## ORM1-like protein 2 (Ormdl2) in Mus musculus

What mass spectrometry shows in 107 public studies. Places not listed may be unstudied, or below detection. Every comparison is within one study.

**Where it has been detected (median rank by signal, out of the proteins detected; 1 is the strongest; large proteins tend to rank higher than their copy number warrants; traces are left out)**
- gonadal adipose tissue; no. 1000 of 6400 (1 study)
- gonadal white adipocytes; no. 1500 of 7600 (1 study)
- pancreatic cancer cells; no. 1500 of 7100 (1 study)
- large intestine; no. 1600 of 7300 (1 study)
- bone marrow; no. 1700 of 6200 (1 study)
- cultured microglia; no. 1900 of 7000 (1 study)
- BV-2 cells; no. 2100 of 8100 (1 study)
- kidney tubules; no. 2000 of 6600 (1 study)
- peritoneal macrophages; no. 2100 of 6800 (1 study)
- Y1 cells; no. 1600 of 3400 (1 study)
- intestinal epithelial cells; no. 2400 of 7300 (1 study)
- splenic red pulp macrophages; no. 2300 of 6400 (1 study)
- subcutaneous white adipose tissue; no. 2200 of 5900 (2 studies, 1200 to 3300)
- testis; no. 2800 of 8400 (3 studies, 2400 to 5800)
- distal colon; no. 2400 of 6000 (1 study)
- hepatocytes; no. 2200 of 4900 (2 studies, 2100 to 2200)
- small cell lung cancer cells; no. 2500 of 5700 (1 study)
- small intestine; no. 2400 of 5200 (1 study)
- hepatoma cells; no. 3100 of 8600 (1 study)
- proximal colon; no. 2600 of 5900 (1 study)
- pancreas; no. 3000 of 7400 (2 studies, 2200 to 3800)
- γδT17 cells; no. 2700 of 6100 (1 study)
- embryonic stem cells; no. 2600 of 5600 (7 studies, 460 to 5400)
- bone marrow-derived macrophages; no. 2800 of 6300 (3 studies, 2700 to 3400)
- retina; no. 2600 of 5400 (4 studies, 2400 to 2700)
- ileum; no. 2800 of 6100 (1 study)
- Hepa 1-6 cells; no. 3200 of 7800 (1 study)
- liver; no. 2800 of 5700 (26 studies, middle half 2300 to 3400)
- spermatocytes; no. 3300 of 7000 (1 study)
- sperm; no. 2600 of 4000 (2 studies, 1700 to 3400)
- intestinal organoids; no. 2800 of 4600 (1 study)
- colon; no. 4000 of 8800 (3 studies, 3000 to 5900)
- kidney; no. 3700 of 7400 (5 studies, 3300 to 4400)
- stomach; no. 3900 of 7700 (3 studies, 1600 to 3900)
- bone marrow inflammatory monocytes; no. 3600 of 6700 (1 study)
- microglia; no. 3800 of 7000 (3 studies, 2200 to 4000)
- round spermatids; no. 3500 of 6100 (2 studies, 2800 to 4300)
- spleen; no. 4000 of 7800 (4 studies, 1700 to 5100)
- LM3 cells; no. 3500 of 5800 (1 study)
- AML cells; no. 3500 of 5600 (1 study)
- intestine; no. 4100 of 7800 (2 studies, 3900 to 4300)
- thymus; no. 4200 of 7900 (2 studies, 4100 to 4200)
- CD8+ T cells; no. 3900 of 6900 (4 studies, 2900 to 4300)
- immortalized bone marrow-derived macrophages; no. 3400 of 5100 (1 study)
- spinal cord macrophages; no. 4300 of 8400 (1 study)
- small intestine epithelium; no. 3300 of 4900 (1 study)
- lymph node T cells; no. 4000 of 7000 (1 study)
- NIH-3T3 cells; no. 4000 of 6800 (2 studies, 3500 to 4600)
- BMA3.1A7 cells; no. 3700 of 5500 (1 study)
- brain; no. 4300 of 7400 (3 studies, 2700 to 4600)
- J774A.1 cells; no. 3900 of 5900 (1 study)
- IMG microglial cells; no. 4400 of 7700 (2 studies, 4300 to 4500)
- CD4+ T cells; no. 4300 of 7200 (4 studies, 2700 to 5000)
- Th2 cells; no. 4300 of 7100 (1 study)
- cortical neurons; no. 4000 of 6000 (1 study)
- MutuDC cells; no. 4200 of 6400 (1 study)
- colon epithelial cells; no. 4400 of 6800 (1 study)
- cytotoxic T cells; no. 4200 of 6000 (1 study)
- embryonic fibroblasts; no. 4600 of 6900 (7 studies, 2000 to 5600)
- lung; no. 4900 of 7900 (3 studies, 2200 to 5200)

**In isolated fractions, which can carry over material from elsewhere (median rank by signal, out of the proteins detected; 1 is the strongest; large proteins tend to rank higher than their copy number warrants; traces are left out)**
- bone marrow, membranes; no. 1500 of 8900 (1 study)

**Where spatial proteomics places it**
- endoplasmic reticulum and golgi apparatus; E14TG2a cells
- endoplasmic reticulum; cortical neurons

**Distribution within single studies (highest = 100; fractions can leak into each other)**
- gonadal adipose tissue 100, subcutaneous white adipose tissue 75, large intestine 53, stomach 50, down to brain 16

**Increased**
- LPS + IL-4 stimulation vs naive [primary B cells from mouse lymph nodes, activated in culture]: quantified only in LPS + IL-4 (n=3)
- activated vs naive [primary B cells from mouse lymph nodes]: 3.5× (n=3)
- LPS and IL-4 (24 h) vs naive [CD19+ B cells sorted from lymph nodes of adult C57BL/6 mice]: 2.1× (n=3)
- anti-CD40 (40 h) vs naive [B cells purified from lymph nodes of adult C57BL/6 mice]: 2.7× (n=3)
- anti-CD40 + IL-4 (40 h) vs naive [B cells purified from lymph nodes of adult C57BL/6 mice]: 2.7× (n=3)
- anti-IgM (40 h) vs naive [B cells purified from lymph nodes of adult C57BL/6 mice]: 3.2× (n=3)
- anti-IgM + anti-CD40 (40 h) vs naive [B cells purified from lymph nodes of adult C57BL/6 mice]: 2.4× (n=3); this study has 2 more such comparisons
- CD3/CD28 activation for 24 h vs non-stimulated, empty vector [primary CD4+ T cells from mice transduced with an empty vector]: 1.9× (n=4)
- CD3/CD28 activation for 48 h vs non-stimulated, empty vector [primary CD4+ T cells from mice transduced with an empty vector]: 2.3× (n=4)
- Usp30 knockout vs wild type, IL-2 maintained [in vitro activated cytotoxic T lymphocytes from mouse, maintained in IL-2]: 1.5× (n=4)
- Usp30 knockout vs wild type, both restimulated with anti-CD3 for 4.5 h [in vitro activated cytotoxic T lymphocytes from mouse, maintained in IL-2]: 1.5× (n=4)
- Usp30 knockout vs wild type, both restimulated with anti-CD3 for 4.5 h plus cycloheximide [in vitro activated cytotoxic T lymphocytes from mouse, maintained in IL-2]: 1.7× (n=4)
- CDAHFD vs regular chow [liver of mice]: 1.9× (n=6)
- 32 °C vs 37 °C, both in 350 mOsm/l medium [quiescent primary lung fibroblasts from mice, grown to confluence in culture]: 1.4× (n=2)
- hypoxia vs normoxia, wild type [murine T cells]: 1.7× (n=4)

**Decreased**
- 4 weeks vs 1 week of age [brain of C57BL/6J mice]: 2.7× (n=9)
- serum/LIF steady state vs 2iL ground state [mouse E14Tg2a embryonic stem cells]: quantified only in 2iL ground state (n=3)
- 2iL to serum/LIF for 1 day vs 2iL [mouse E14Tg2a embryonic stem cells]: quantified only in 2iL ground state (n=3)
- 2iL to serum/LIF for 3 days vs 2iL [mouse E14Tg2a embryonic stem cells]: quantified only in 2iL ground state (n=3)
- 2iL to serum/LIF for 7 days vs 2iL [mouse E14Tg2a embryonic stem cells]: quantified only in 2iL ground state (n=3)
- medium from Atg7 knockout adipocytes vs medium from wild type adipocytes, both on high-fat diet [medium conditioned for 24 h by gonadal white adipose tissue adipocytes from high-fat-diet-fed mice]: 2.1× (n=4)
- early pachytene vs zygotene spermatocytes [sorted male germ cells from mouse testis]: 2.1× (n=3)
- cold (5 °C) vs thermoneutral (30 °C), 3 weeks [subcutaneous white adipose tissue of male C57BL/6J mice]: 1.7× (n=5)

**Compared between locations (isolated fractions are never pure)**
- brain capillary fraction vs whole brain lysate [Mus musculus]: 1.8× higher (n=4)
- Lgr5-high cells vs Lgr5-low cells [Mus musculus]: 1.8× higher (n=12)